# Mus musculus Eno4 (Enolase 4) [Q8C042]

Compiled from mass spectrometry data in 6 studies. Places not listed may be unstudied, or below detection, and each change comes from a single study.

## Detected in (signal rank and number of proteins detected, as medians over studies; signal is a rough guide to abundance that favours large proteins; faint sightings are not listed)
- sperm; rank 1800 of 4600 (2 studies, 1100 to 2400)
- round spermatids; rank 3900 of 7000 (1 study)
- testis; rank 4100 of 7200 (2 studies, 3200 to 5100)

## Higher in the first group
- zygotene vs leptotene spermatocytes — sorted male germ cells from mouse testis — quantified only in Zygotene (n=3)
- early diplotene vs late pachytene spermatocytes — sorted male germ cells from mouse testis — 2.4-fold (n=3)

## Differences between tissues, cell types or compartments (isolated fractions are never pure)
- kidney vs liver, ZT10 — Mus musculus nuclear extract — 2-fold higher (n=3)